Exosc4 – Exosome complex component RRP41, Rattus norvegicus [D4A4Y0]

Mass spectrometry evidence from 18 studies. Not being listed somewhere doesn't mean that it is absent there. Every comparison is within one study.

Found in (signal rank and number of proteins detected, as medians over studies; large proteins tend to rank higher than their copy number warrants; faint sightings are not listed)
  thymus: rank 1700 of 3800 (1 study)
  testis: rank 2100 of 5600 (1 study)
  PC12 cells: rank 1800 of 3900 (1 study)
  cultured neuronal cells: rank 2500 of 6300 (1 study)
  heart primordium: rank 2800 of 7200 (1 study)
  astrocytes: rank 2200 of 3700 (1 study)
  INS-1 cells: rank 2900 of 5000 (1 study)
  primitive heart tube: rank 3600 of 7100 (1 study)
  R28 cells: rank 2900 of 4200 (1 study)
  INS-1E cells: rank 4600 of 10000 (1 study)
  bone marrow mesenchymal stromal cells: rank 4000 of 7300 (1 study)
  cortical neurons: rank 3200 of 4700 (1 study)
  liver: rank 3700 of 5900 (2 studies, 2500 to 4900)
  NR8383 cells: rank 4100 of 6000 (1 study)
  neurointermediate lobe of pituitary: rank 4600 of 7400 (2 studies, 4300 to 4900)
  lung: rank 4700 of 7600 (2 studies, 2900 to 6600)
  kidney: rank 4900 of 7300 (3 studies, 3100 to 5300)

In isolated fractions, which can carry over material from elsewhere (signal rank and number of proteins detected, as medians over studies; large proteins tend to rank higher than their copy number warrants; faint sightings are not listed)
  INS-1E cells, nucleus: rank 1700 of 9300 (1 study)

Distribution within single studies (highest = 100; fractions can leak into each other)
  fractions of INS-1E cells: nucleus 100, whole 18, membranes 15, cytoplasm 8

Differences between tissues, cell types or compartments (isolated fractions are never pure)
  Rattus norvegicus INS-1E cells | cytoplasm vs total lysate | 3x lower (n=3)
  Rattus norvegicus INS-1E cells | nucleus vs total lysate | 5.2x higher (n=3)
  Rattus norvegicus | testis vs kidney | 2x higher (n=4)